**DIS3 (Exosome complex exonuclease RRP44), Homo sapiens (entries 1 to 283 of 849)**

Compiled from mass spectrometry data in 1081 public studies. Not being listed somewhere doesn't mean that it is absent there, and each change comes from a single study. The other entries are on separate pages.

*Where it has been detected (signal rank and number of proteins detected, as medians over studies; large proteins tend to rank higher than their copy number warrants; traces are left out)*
giant cell tumor of bone cells  no. 190 of 7000 (1 study)
cultured breast cell line  no. 200 of 6900 (1 study)
LM2 cells  no. 300 of 7400 (1 study)
D283 Med cells  no. 380 of 9600 (1 study)
fibroblasts (Homo sapiens with Human betaherpesvirus 5)  no. 360 of 6900 (1 study)
293T cells (Homo sapiens with Severe acute respiratory syndrome coronavirus 2)  no. 400 of 7600 (1 study)
osteosarcoma cells  no. 410 of 7100 (1 study)
LS180 cells  no. 550 of 11000 (1 study)
HFFF-TERT fibroblasts (Homo sapiens with human cytomegalovirus)  no. 460 of 5800 (1 study)
OCI-Ly1 cells  no. 540 of 7900 (1 study)
embryoid bodies  no. 520 of 7200 (1 study)
SNU-C5 cells (Homo sapiens with Escherichia coli)  no. 620 of 9100 (1 study)
LNCaP-abl cells  no. 290 of 1900 (1 study)
cancer cell lines  no. 560 of 6900 (2 studies, 520 to 600)
RC-K8 cells  no. 610 of 7800 (1 study)
MDA-MB-231-LM2 cells  no. 520 of 5600 (1 study)
GP2d cells  no. 580 of 6200 (1 study)
SNU-C5 cells  no. 660 of 8000 (1 study)
chorionic villi  no. 300 of 1500 (1 study)
293T cells  no. 560 of 5400 (2 studies, 420 to 700)
iPSC-derived neuronal cells  no. 670 of 7600 (1 study)
SW1463 cells  no. 730 of 8600 (1 study)
HaCaT cells (Homo sapiens with Human alphaherpesvirus 1)  no. 600 of 5800 (1 study)
U1 cells (Homo sapiens with Human immunodeficiency virus 1)  no. 640 of 6400 (1 study)
THP-1 macrophages (Homo sapiens with Vaccinia virus)  no. 680 of 7200 (1 study)
RKO cells  no. 580 of 5200 (9 studies, middle half 460 to 650)
SW480 and SW620 cells  no. 490 of 3700 (1 study)
TIG-3 cells  no. 680 of 6700 (1 study)
NALM-6 cells  no. 750 of 8100 (1 study)
SK-N-SH cells (Homo sapiens with Severe acute respiratory syndrome coronavirus 2)  no. 580 of 4600 (1 study)
urothelial cells (Homo sapiens with BK polyomavirus)  no. 750 of 7500 (1 study)
prostate tumor orthograft (Homo sapiens with Mus musculus)  no. 470 of 3000 (1 study)
KM12L4a cells  no. 660 of 5600 (1 study)
low-grade serous ovarian cancer cells  no. 510 of 3400 (1 study)
urothelial cells  no. 770 of 7500 (1 study)
T2 cells  no. 610 of 4700 (1 study)
ovarian clear cell carcinoma cells  no. 700 of 6100 (1 study)
NCI-H1568 cells  no. 760 of 7200 (1 study)
HEK293T cells (Homo sapiens with Severe acute respiratory syndrome coronavirus 2)  no. 650 of 5200 (1 study)
osteoblasts  no. 760 of 7100 (1 study)
UM-UC-3 cells  no. 590 of 4100 (2 studies, 480 to 710)
HEK293T cells  no. 660 of 5100 (48 studies, middle half 450 to 860)
SaOS-2 cells  no. 780 of 7000 (1 study)
stem cell-derived cerebral organoids  no. 710 of 5600 (1 study)
MEL202 R625G-DEG cells  no. 850 of 7900 (1 study)
SCC13 cells  no. 640 of 4400 (1 study)
cervical squamous cell carcinoma cells  no. 790 of 6300 (1 study)
TEX cells  no. 820 of 6800 (1 study)
ML-2 cells  no. 760 of 5800 (1 study)
A549 cells (Homo sapiens with Simian adenovirus Y25 with Severe acute respiratory syndrome coronavirus 2)  no. 800 of 6400 (1 study)
1BR3-hTERT cells  no. 860 of 7400 (1 study)
PSN1 cells  no. 960 of 8900 (1 study)
SU.86.86 cells  no. 910 of 7900 (1 study)
renal proximal tubular epithelial cells  no. 890 of 7500 (1 study)
Flp-In 293 cells  no. 900 of 7700 (1 study)
Huh7 cells (Homo sapiens with MERS coronavirus)  no. 870 of 6900 (1 study)
B-ALL cells  no. 450 of 1800 (1 study)
HFFF2 cells (Homo sapiens with Human betaherpesvirus 5)  no. 880 of 6800 (1 study)
renal proximal tubular epithelial cells (Homo sapiens with BK polyomavirus)  no. 940 of 7500 (1 study)
PL-21 cells  no. 820 of 5700 (1 study)
U937 cells  no. 790 of 5400 (6 studies, 620 to 1300)
MM6 cells  no. 840 of 5900 (1 study)
JeKo-1 cells  no. 830 of 5500 (1 study)
Huh7 cells (Homo sapiens with Severe acute respiratory syndrome coronavirus 2)  no. 850 of 5900 (2 studies, 800 to 910)
UT-7 cells  no. 860 of 5900 (1 study)
NT2-D1 cells  no. 780 of 4800 (1 study)
bladder cancer cell lines  no. 780 of 4900 (1 study)
KBM-7 cells  no. 980 of 7500 (1 study)
naive pluripotent stem cells  no. 740 of 4300 (1 study)
Expi293F cells  no. 660 of 3400 (1 study)
LS1034 cells  no. 1000 of 7900 (1 study)
NB1 cells  no. 1000 of 8300 (2 studies, 620 to 1500)
KM12SM cells  no. 950 of 6700 (1 study)
fibroblasts (Homo sapiens with human cytomegalovirus)  no. 940 of 6600 (1 study)
PLB-985 cells  no. 900 of 5900 (1 study)
KYSE-270 cells  no. 1100 of 8300 (1 study)
K029A cells  no. 950 of 6600 (1 study)
LS174T cells  no. 810 of 4700 (2 studies, 680 to 940)
1321N1 cells  no. 1200 of 11000 (1 study)
KCNR cells  no. 1100 of 8700 (1 study)
JJN-3 cells  no. 1100 of 8400 (1 study)
Mono-Mac-6 cells  no. 930 of 6000 (1 study)
HEL92.1.7 cells  no. 920 of 5800 (1 study)
HLE-B3 cells  no. 820 of 4600 (1 study)
KM12 cells  no. 900 of 5500 (2 studies, 840 to 960)
HFFF-TERT fibroblasts (Homo sapiens with Human betaherpesvirus 5)  no. 1000 of 7000 (2 studies, 850 to 1200)
lymphoblastoid cells  no. 730 of 3600 (2 studies, 560 to 910)
mesenchymal stem cells  no. 1000 of 6900 (2 studies, 680 to 1400)
92-1 cells  no. 670 of 2900 (1 study)
RS4;11 cells  no. 940 of 5800 (1 study)
PNT1A cells  no. 900 of 5300 (1 study)
hTERT RPE-1 cells  no. 1000 of 7100 (3 studies, 1000 to 2200)
HEK293 Flp-In cells  no. 1200 of 8400 (1 study)
trophectoderm-like cells  no. 1200 of 8600 (1 study)
iPSC-derived cardiac cells  no. 1000 of 6800 (1 study)
kidney tubular epithelial cells  no. 1200 of 9200 (1 study)
Ramos cells  no. 850 of 4500 (5 studies, 500 to 1100)
MFM223 and MDA-MB-231 cells  no. 1100 of 6900 (1 study)
A375R cells  no. 980 of 5600 (1 study)
SW480 cells  no. 1100 of 6500 (9 studies, middle half 970 to 1300)
SIG-M5 cells  no. 1000 of 5800 (1 study)
cultured cancer cells  no. 1200 of 8300 (1 study)
LUHMES cells  no. 900 of 4700 (2 studies, 600 to 1200)
KM12C cells  no. 1100 of 6800 (1 study)
SET-2 cells  no. 1000 of 5900 (1 study)
A375 cells  no. 990 of 5600 (14 studies, middle half 670 to 1100)
fibroblasts (Homo sapiens with Murine respirovirus)  no. 1100 of 7300 (1 study)
MOLM-13 cells  no. 930 of 4800 (4 studies, 760 to 2000)
SW620 cells  no. 950 of 5000 (6 studies, 790 to 1400)
SH-SY5Y cells  no. 1100 of 7100 (15 studies, middle half 910 to 1400)
SW1990 cells  no. 1100 of 7000 (1 study)
HCT116 cells  no. 990 of 5300 (33 studies, middle half 790 to 1200)
urothelial tumoroids  no. 840 of 3800 (1 study)
SD-1 cells  no. 1000 of 5700 (1 study)
MAST109 cells  no. 1300 of 8700 (1 study)
EOL-1 cells  no. 1100 of 5900 (1 study)
placenta barrier model  no. 1200 of 7000 (1 study)
NCI-H929 cells  no. 1300 of 8500 (1 study)
T-REx-293 cells  no. 1200 of 7100 (2 studies, 520 to 1900)
HL-60 cells  no. 960 of 4600 (6 studies, 370 to 1700)
MKL-1 cells (Homo sapiens with Merkel cell polyomavirus)  no. 890 of 3900 (1 study)
endothelial cells  no. 940 of 4300 (1 study)
HFFF-TERT fibroblasts (Homo sapiens with Vaccinia virus)  no. 1200 of 6900 (2 studies, 1100 to 1300)
GSC456 glioblastoma stem cells  no. 1200 of 7000 (1 study)
NCI-H838 cells  no. 800 of 3100 (1 study)
MCF10A cells  no. 1100 of 6300 (7 studies, 550 to 2000)
iPSC-derived midbrain progenitor cells  no. 1200 of 6700 (1 study)
MD55A3 cells  no. 1300 of 7700 (1 study)
HK-2 cells (Homo sapiens with Severe acute respiratory syndrome coronavirus 2)  no. 950 of 4300 (1 study)
iPSC-derived neural cells  no. 1300 of 8300 (1 study)
HFFF-TERT fibroblasts  no. 1200 of 6900 (2 studies, 1100 to 1300)
BJ-5ta cells  no. 1200 of 6400 (1 study)
WaGa cells (Homo sapiens with Merkel cell polyomavirus)  no. 940 of 4200 (1 study)
medulloblastoma tumor  no. 1300 of 8300 (1 study)
HT-29 cells  no. 1300 of 7500 (5 studies, 850 to 1800)
lentoid bodies  no. 1400 of 8700 (1 study)
low-grade serous ovarian carcinoma cell lines  no. 1100 of 5500 (1 study)
A549-hACE2 cells (Homo sapiens with Severe acute respiratory syndrome coronavirus 2)  no. 1200 of 6700 (1 study)
HEK293 cells  no. 1200 of 5900 (48 studies, middle half 790 to 1600)
medulloblastoma  no. 1300 of 7700 (2 studies)
lymphoma cell lines  no. 1400 of 9100 (1 study)
A549-hACE2 cells  no. 1200 of 6700 (1 study)
ME-1 cells  no. 1100 of 5800 (1 study)
HepAD38 cells  no. 1000 of 4400 (1 study)
A-498 cells  no. 1100 of 5300 (2 studies, 770 to 1500)
QBI-293 cells  no. 1300 of 7000 (1 study)
A549-ACE2 cells (Homo sapiens with Severe acute respiratory syndrome coronavirus 2)  no. 1200 of 5700 (3 studies, 440 to 2400)
A673 cells  no. 1200 of 5900 (2 studies, 780 to 1600)
DLD-1 cells  no. 940 of 3800 (9 studies, middle half 850 to 1200)
HT-1080 cells  no. 1100 of 5000 (5 studies, 400 to 2300)
OCI-AML5 cells  no. 1200 of 5900 (1 study)
HMy2.C1R cells  no. 1400 of 7700 (1 study)
induced pluripotent stem cells  no. 1300 of 7300 (17 studies, middle half 990 to 1500)
gingival fibroblasts (Homo sapiens with Human alphaherpesvirus 1)  no. 1100 of 5200 (1 study)
HPNE cells  no. 1100 of 4900 (1 study)
urothelial tumor cells  no. 950 of 3700 (1 study)
CHP-212 cells  no. 680 of 1900 (1 study)
foreskin fibroblasts  no. 1300 of 7200 (1 study)
A549-ACE2 cells  no. 1200 of 5700 (3 studies, 420 to 2300)
BT-549 cells  no. 1300 of 7000 (3 studies, 1200 to 1400)
mammary epithelial and breast cancer cell lines  no. 1000 of 4300 (1 study)
T-ALL cells  no. 1400 of 7500 (1 study)
Flp-In T-REx 293 cells  no. 1400 of 8300 (1 study)
A1847 cells  no. 1000 of 4400 (1 study)
A549 cells (Homo sapiens with Influenza B virus)  no. 1200 of 5300 (1 study)
22Rv1 cells  no. 1100 of 5100 (8 studies, middle half 900 to 1400)
Caco-2 cells (Homo sapiens with Severe acute respiratory syndrome coronavirus 2)  no. 1100 of 5100 (4 studies, 1000 to 1500)
colon organoids  no. 920 of 3300 (3 studies, 420 to 2200)
Huh7 cells  no. 1300 of 7200 (11 studies, middle half 900 to 1800)
NCH82 cells  no. 810 of 2600 (1 study)
UPMD2 cells  no. 900 of 3200 (1 study)
GAMG cells  no. 1300 of 7000 (2 studies, 1300 to 1400)
Huh7 cells (Homo sapiens with SARS coronavirus)  no. 1300 of 6500 (1 study)
A549 cells (Homo sapiens with Influenza A virus)  no. 1300 of 7100 (4 studies, 930 to 1600)
Mast97 cells  no. 1500 of 8700 (1 study)
bronchial epithelial cells  no. 1100 of 4600 (2 studies, 830 to 1400)
SEM cells  no. 1500 of 8100 (1 study)
C1R cells  no. 780 of 2200 (1 study)
A549 cells (Homo sapiens with Human adenovirus C serotype 5)  no. 1200 of 5600 (1 study)
SNU-423 cells  no. 1300 of 6600 (1 study)
SK-MEL-147 cells  no. 1500 of 8000 (1 study)
LM3 cells  no. 1200 of 5300 (1 study)
THP-1 cells (Homo sapiens with Semliki Forest virus)  no. 1200 of 4900 (1 study)
OCI-AML2 cells  no. 1200 of 5200 (2 studies)
NT2 cells  no. 1300 of 6100 (2 studies, 1100 to 1500)
SKM-1 cells  no. 1300 of 6000 (1 study)
N/TERT keratinocytes  no. 1100 of 4700 (1 study)
SUM159PT cells  no. 1200 of 5600 (5 studies, 760 to 2000)
gastric cancer cell lines  no. 1400 of 7500 (1 study)
Kasumi-1 cells  no. 1100 of 4500 (3 studies, 790 to 1300)
C-28/I2 cells  no. 1000 of 3800 (1 study)
MCF7 and T47D cells  no. 1500 of 7400 (1 study)
trophoblast stem cells  no. 1200 of 5200 (2 studies, 1200 to 1300)
KG-1 cells  no. 1300 of 6000 (1 study)
Jurkat cells  no. 1300 of 5900 (18 studies, middle half 1100 to 2100)
HaCaT cells  no. 1200 of 4900 (6 studies, 640 to 1700)
WM239A cells  no. 1400 of 7200 (1 study)
embryonic stem cells  no. 1500 of 7200 (5 studies, 800 to 2400)
HAP1 cells  no. 1400 of 7000 (12 studies, middle half 910 to 1600)
Ewing sarcoma xenograft tumors (Homo sapiens with Mus musculus)  no. 1300 of 5600 (1 study)
OVCAR-8 cells  no. 1300 of 6000 (3 studies, 570 to 2100)
iPSC-derived myoblasts  no. 1300 of 5700 (1 study)
CHME3 cells  no. 1100 of 3800 (1 study)
NB4 cells  no. 1200 of 4900 (2 studies, 1000 to 1400)
vertebra bone marrow  no. 1300 of 5400 (1 study)
glioma stem cells  no. 1500 of 7000 (3 studies, 1100 to 2100)
SUIT-2.028 cells  no. 730 of 1700 (1 study)
peripheral blood leukemia cells  no. 1300 of 5600 (3 studies, 1200 to 1400)
THP-1 cells  no. 1200 of 4600 (18 studies, middle half 1100 to 1500)
H441 cells  no. 1600 of 7700 (2 studies, 1400 to 1700)
Merkel cell carcinoma xenograft tumor (Homo sapiens with Mus musculus)  no. 1800 of 11000 (1 study)
bronchial epithelial cells (Homo sapiens with Severe acute respiratory syndrome-related coronavirus)  no. 1300 of 5400 (1 study)
AC16 cells (Homo sapiens with Severe acute respiratory syndrome coronavirus 2)  no. 1200 of 4400 (1 study)
BxPC-3 cells  no. 1000 of 3300 (3 studies, 1000 to 1300)
VL-17A cells  no. 1400 of 6100 (1 study)
pleura  no. 1300 of 5500 (1 study)
AMO-1 cells  no. 1100 of 3900 (2 studies, 690 to 1600)
bone marrow mesenchymal stem cells  no. 1300 of 5500 (2 studies, 380 to 2300)
MV4-11 cells  no. 1400 of 6300 (6 studies, 990 to 2400)
OKF6/TERT1 cells  no. 1200 of 4100 (1 study)
induced neurons  no. 1400 of 5900 (5 studies, 980 to 2100)
iPS cells  no. 1100 of 3800 (4 studies, 960 to 1200)
A549 cells  no. 1400 of 6300 (26 studies, middle half 1100 to 1700)
bronchial epithelial cells (Homo sapiens with Severe acute respiratory syndrome coronavirus 2)  no. 1300 of 5400 (1 study)
iPSC-derived endothelial cells  no. 1500 of 6700 (1 study)
OCI-AML3 cells  no. 1200 of 4300 (3 studies, 1200 to 1500)
HUVEC-CS cells  no. 1400 of 5900 (1 study)
thyroid  no. 810 of 1900 (1 study)
SW48 cells  no. 1100 of 3400 (1 study)
PC-3 and PC-3M cells  no. 950 of 2600 (1 study)
A431/CCKBR cells  no. 1100 of 3500 (1 study)
PeTa cells  no. 1100 of 3700 (1 study)
tumor pericytes  no. 1400 of 5600 (1 study)
cholangiocytes  no. 1600 of 7500 (1 study)
KG-1a cells  no. 1400 of 6000 (1 study)
NCI-H23 cells  no. 1400 of 5400 (2 studies, 1200 to 1500)
LN-229 cells  no. 1000 of 2900 (1 study)
MDA-MB-468 cells  no. 1500 of 6200 (4 studies, 750 to 1500)
MCF7-TR cells  no. 1100 of 3100 (1 study)
glioblastoma stem cells  no. 1100 of 3400 (1 study)
AML cells  no. 1500 of 5800 (4 studies, 500 to 2600)
synovial membrane  no. 1600 of 7000 (1 study)
CD34+ hematopoietic stem/progenitor cells  no. 1600 of 7000 (1 study)
LX-2 cells  no. 1700 of 7300 (2 studies, 1200 to 2100)
AML blasts  no. 1500 of 5800 (2 studies, 1400 to 1600)
peripheral blood mononuclear cells  no. 1500 of 6100 (4 studies, 1300 to 3400)
U-87 MG cells  no. 1400 of 5200 (4 studies, 1200 to 1800)
Huh7 xenograft tumor (Homo sapiens with Mus musculus)  no. 1300 of 4400 (1 study)
EGI-1 cells  no. 1500 of 5800 (1 study)
T cells  no. 1300 of 4200 (6 studies, 500 to 1600)
ARPE-19 cells  no. 1600 of 6600 (2 studies, 1100 to 2100)
Patu-T cells  no. 1000 of 2800 (1 study)
H1688 cells  no. 920 of 2200 (1 study)
iPSC-derived astrocytes (Homo sapiens with JC polyomavirus)  no. 1700 of 7600 (1 study)
naive T cells  no. 1500 of 5400 (1 study)
H4 neuroglioma cells  no. 1200 of 3500 (1 study)
A549 cells (Homo sapiens with Severe acute respiratory syndrome coronavirus 2)  no. 1300 of 4500 (3 studies, 850 to 1500)
HBEC3-KT cells  no. 1400 of 4600 (1 study)
HFFF2 cells  no. 1600 of 6700 (1 study)
peripheral blood AML blasts  no. 1500 of 5500 (1 study)
OCI cells  no. 1100 of 2900 (1 study)
liver sinusoidal endothelial cells  no. 1700 of 6800 (1 study)
MOLT-4 cells  no. 1500 of 5600 (2 studies, 1300 to 1700)
Ishikawa cells  no. 1500 of 5400 (2 studies, 1300 to 1700)
organotypic epidermis  no. 1700 of 6700 (1 study)
AC16 cells  no. 1600 of 6500 (2 studies, 1500 to 1800)
hESC-derived organoids  no. 1700 of 7200 (1 study)
MIA PaCa-2 cells  no. 1600 of 6100 (9 studies, middle half 1300 to 1900)
ChiPS4 cells  no. 1300 of 3900 (1 study)
THP-1 macrophages  no. 1500 of 5200 (6 studies, 640 to 2200)
MEG-01 cells  no. 1800 of 7300 (2 studies, 1400 to 2100)
Huh1 cells  no. 1600 of 5900 (2 studies, 730 to 2400)
memory T cells  no. 1500 of 5500 (1 study)
acute myeloid leukemia cells  no. 1400 of 4300 (1 study)
U251 cells  no. 1700 of 6600 (2 studies, 1300 to 2100)
T24 cells  no. 1400 of 4400 (4 studies, 590 to 1700)
LP-1 cells  no. 1900 of 8100 (1 study)
SUP-T1 cells  no. 1200 of 3100 (1 study)
DAOY cells  no. 1600 of 5900 (2 studies, 1300 to 2000)
cancer-associated fibroblasts  no. 1700 of 6700 (2 studies, 1100 to 2400)
hCMEC/D3 cells  no. 1600 of 5500 (2 studies, 1200 to 2000)
Caco-2 cells  no. 1500 of 4900 (6 studies, 590 to 2100)
neural stem cells  no. 2000 of 8400 (2 studies, 1400 to 2500)